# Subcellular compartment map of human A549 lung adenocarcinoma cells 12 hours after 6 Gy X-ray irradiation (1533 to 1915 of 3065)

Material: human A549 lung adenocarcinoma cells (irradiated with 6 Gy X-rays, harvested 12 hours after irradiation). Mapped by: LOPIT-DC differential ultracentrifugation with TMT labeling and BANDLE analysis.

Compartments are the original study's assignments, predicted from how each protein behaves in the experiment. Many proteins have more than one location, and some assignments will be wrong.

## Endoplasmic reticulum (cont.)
• CRIM1; annotated in UniProt as secreted and cell membrane
• CROT; annotated in UniProt as peroxisome
• CRTAP; annotated in UniProt as secreted and extracellular space
• CST3; annotated in UniProt as secreted
• CXCL5; annotated in UniProt as secreted
• CYB5R3
• CYBA; annotated in UniProt as cell membrane
• CYBC1
• CYBRD1; annotated in UniProt as cell membrane and apical cell membrane
• CYP20A1
• CYP2S1
• CYP4F11
• CYP51A1
• DAD1
• DDOST
• DDRGK1
• DGAT1
• DHCR7
• DHRS3
• DHRS7
• DHRS7B
• DHRSX; annotated in UniProt as lipid droplet and secreted
• DNAJB11
• DNAJB12
• DNAJB14
• DNAJC1
• DNAJC10
• DNAJC16
• DNAJC25
• DNAJC3
• DNAJC5; annotated in UniProt as cytoplasm and cytosol
• DNAJC7; annotated in UniProt as cytoplasm and nucleus
• DPAGT1
• DPM1
• DPM3
• DPY19L1
• DPY19L3
• EEA1; annotated in UniProt as cytoplasm and early endosome membrane
• ELMOD2
• ELOVL1
• ELOVL5
• EMC1
• EMC10
• EMC2
• EMC3
• EMC4
• EMC7
• EMC8
• EOGT
• EPHX1
• EPHX2; annotated in UniProt as cytoplasm and peroxisome
• ERAP1
• ERLEC1
• ERLIN1
• ERLIN2
• ERMP1
• ERN1
• ERO1A
• ERP29
• ERP44
• ESYT1
• FADS1
• FADS2
• FAF2
• FAT1; annotated in UniProt as cell membrane and nucleus
• FBN2; annotated in UniProt as secreted and extracellular space
• FDFT1
• FKBP10
• FKBP11
• FKBP15; annotated in UniProt as cytoplasm and cell projection
• FKBP2
• FKBP7
• FKBP9
• FN1; annotated in UniProt as secreted and extracellular space
• FNDC3A; annotated in UniProt as Golgi
• FNDC3B
• FSTL1; annotated in UniProt as secreted
• G6PC3
• GANAB
• GGCX
• GGT7
• GHDC
• GJA1
• GPAA1
• GPAT3
• GPAT4
• GPC1; annotated in UniProt as cell membrane and endosome
• GPX8
• GRAMD1A
• GRAMD1B
• GXYLT1
• H6PD
• HACD2
• HACD3
• HBD
• HERPUD1
• HM13
• HMOX1
• HMOX2
• HSD17B11
• HSD17B12
• HSD17B7
• HSP90B1
• HSPA13
• HSPA5
• HTATIP2; annotated in UniProt as cytoplasm
• HYOU1
• ICMT
• IGFBP4; annotated in UniProt as secreted
• IGFBP7; annotated in UniProt as secreted
• IKBIP
• ILVBL
• ITM2C; annotated in UniProt as lysosome and cell membrane
• ITPR3
• JAG1
• JAGN1
• KIF16B; annotated in UniProt as cytoplasm and cytoskeleton
• KTN1
• KXD1; annotated in UniProt as lysosome
• LAMA3; annotated in UniProt as secreted and extracellular space
• LAMA5; annotated in UniProt as secreted and extracellular space
• LAMB2; annotated in UniProt as secreted and extracellular space
• LAMC1; annotated in UniProt as secreted and extracellular space
• LCLAT1
• LDAH
• LGALS3BP; annotated in UniProt as secreted and extracellular space
• LMBR1
• LMF2
• LNPK
• LONP2; annotated in UniProt as peroxisome
• LPCAT1
• LPCAT2
• LPCAT3
• LPCAT4
• LPGAT1
• LRPAP1
• LSS
• MAGT1
• MANF
• MARCHF6
• MBOAT7
• MEGF8
• MESD
• MFGE8
• MGST1
• MIA2
• MIA3
• MINPP1
• MLEC
• MMGT1
• MOSPD2
• MPDU1
• MSMO1
• MXRA7
• MYDGF
• MYO1B
• NAT14
• NBAS
• NCEH1
• NCLN
• NCSTN
• NENF
• NFXL1
• NRP1; annotated in UniProt as secreted and mitochondrion
• NRP2
• NSDHL
• ODR4
• OGFOD3
• OS9
• OSBPL5
• OSBPL8
• OSMR
• P3H1
• P3H2
• P3H3
• P3H4
• P4HA1
• P4HA2
• P4HB
• P4HTM
• PAFAH2
• PAPPA; annotated in UniProt as secreted
• PBXIP1; annotated in UniProt as cytoplasm and cytoskeleton
• PCYOX1; annotated in UniProt as lysosome
• PDIA3
• PDIA4
• PDIA5
• PDIA6
• PEX1; annotated in UniProt as cytoplasm and cytosol
• PEX26; annotated in UniProt as peroxisome
• PEX6; annotated in UniProt as cytoplasm and cytosol
• PGRMC1
• PGRMC2
• PI4K2A; annotated in UniProt as Golgi and membrane raft
• PIGK
• PIGO
• PIGS
• PIGT
• PIGX
• PKD2
• PLAUR; annotated in UniProt as cell membrane and cell projection
• PLCH1; annotated in UniProt as cytoplasm and membrane
• PLOD1
• PLOD2
• PLOD3
• PLPP6
• PNPLA6
• POFUT1
• POGLUT1
• POGLUT2
• POGLUT3
• POMT1
• PON2
• PON3; annotated in UniProt as secreted and extracellular space
• POR
• PPIB
• PPIC; annotated in UniProt as cytoplasm
• PRDX4
• PREB
• PRKCSH
• PRXL2A; annotated in UniProt as cytoplasm and secreted
• PTDSS1
• PTDSS2
• PTGES
• PTP4A2; annotated in UniProt as cell membrane and early endosome
• PTPN1
• PTRH2; annotated in UniProt as mitochondrion
• PTTG1IP
• PXDN
• RAB21
• RAB32; annotated in UniProt as mitochondrion and cytoplasmic vesicle
• RAB39B; annotated in UniProt as cell membrane and cytoplasmic vesicle membrane
• RAB3A; annotated in UniProt as cytoplasm and cytosol
• RAB3B; annotated in UniProt as cell membrane and Golgi
• RAB3D; annotated in UniProt as cell membrane
• RAB5A; annotated in UniProt as cell membrane and early endosome membrane
• RAB5C; annotated in UniProt as cell membrane and early endosome membrane
• RAB7A; annotated in UniProt as cytoplasmic vesicle and phagosome membrane
• RAB8A; annotated in UniProt as cell membrane and Golgi
• RAB8B; annotated in UniProt as cell membrane and cytoplasmic vesicle
• RAB9A
• RCE1
• RCN1
• RCN2
• RDH10
• RDH11
• RDH14
• RETSAT
• RFT1
• RHBDD1
• RHBDD2; annotated in UniProt as Golgi
• RINT1
• RMC1; annotated in UniProt as lysosome and late endosome membrane
• RNF149
• RNF170
• RNF185
• RPN1
• RPN2
• RRBP1
• RUFY1; annotated in UniProt as early endosome membrane
• RUSF1
• SACM1L
• SAR1A
• SCARB1; annotated in UniProt as cell membrane and membrane
• SCFD1
• SDC1
• SDCBP
• SDF2; annotated in UniProt as secreted
• SDF2L1
• SEC11A
• SEC11C
• SEC22B
• SEC61A1
• SEC61A2
• SEC61B
• SEC62
• SEC63
• SEL1L
• SELENOF
• SELENON
• SEMA3C; annotated in UniProt as secreted
• SEPTIN10; annotated in UniProt as cytoplasm and cytoskeleton
• SEPTIN11; annotated in UniProt as cytoplasm and cytoskeleton
• SEPTIN2; annotated in UniProt as cytoplasm and cytoskeleton
• SEPTIN7; annotated in UniProt as cytoplasm and chromosome
• SEPTIN9; annotated in UniProt as cytoplasm and cytoskeleton
• SERPINE1; annotated in UniProt as secreted
• SERPINH1
• SGPL1
• SGPP1
• SIGMAR1
• SIL1
• SLC17A5; annotated in UniProt as basolateral cell membrane and cytoplasmic vesicle
• SLC27A2
• SLC27A4
• SLC2A1; annotated in UniProt as cell membrane and melanosome
• SLC33A1
• SLC35D1
• SLC67A1; annotated in UniProt as apical cell membrane
• SMIM13
• SMPD2; annotated in UniProt as cell membrane
• SNAP29; annotated in UniProt as cytoplasm and Golgi
• SNCG; annotated in UniProt as cytoplasm and perinuclear region
• SOAT1
• SPCS2
• SPCS3
• SPINT2; annotated in UniProt as cell membrane and cytoplasm
• SPTLC1
• SPTLC2
• SRPRA
• SRPRB
• SSR1
• SSR3
• SSR4
• STARD3NL; annotated in UniProt as late endosome membrane
• STBD1
• STIM1
• STIM2
• STT3A
• STT3B
• STX18
• STX5
• SUCO
• SUMF1
• SUMF2
• SYAP1; annotated in UniProt as cytoplasm and perinuclear region
• SYVN1
• TACC1; annotated in UniProt as cytoplasm and nucleus
• TAP1
• TAP2
• TAPBP
• TAPT1; annotated in UniProt as cytoplasm and cytoskeleton
• TBC1D20
• TBL2
• TECR
• TEX264
• TFPI2; annotated in UniProt as secreted
• TGFB1; annotated in UniProt as secreted and extracellular space
• TGFB2; annotated in UniProt as secreted and extracellular space
• TGFBI; annotated in UniProt as secreted and extracellular space
• THBS1
• THEM6; annotated in UniProt as secreted
• TLCD3A; annotated in UniProt as cell membrane
• TLCD4
• TMCC1
• TMCO1
• TMED3
• TMED5
• TMEM106B; annotated in UniProt as late endosome membrane and lysosome
• TMEM109
• TMEM120A
• TMEM128
• TMEM147
• TMEM164
• TMEM205
• TMEM222
• TMEM230
• TMEM237
• TMEM245
• TMEM33
• TMEM43
• TMEM68
• TMEM97
• TMT1B
• TMTC3
• TMUB1
• TMUB2
• TMX1
• TMX2
• TMX3
• TMX4
• TNFRSF10C; annotated in UniProt as cell membrane
• TNFRSF1A; annotated in UniProt as cell membrane and Golgi
• TOR1A
• TOR1AIP2
• TOR1B
• TOR3A
• TOR4A
• TP53I11
• TRAM1
• TRIM59
• TSPAN3
• TTC13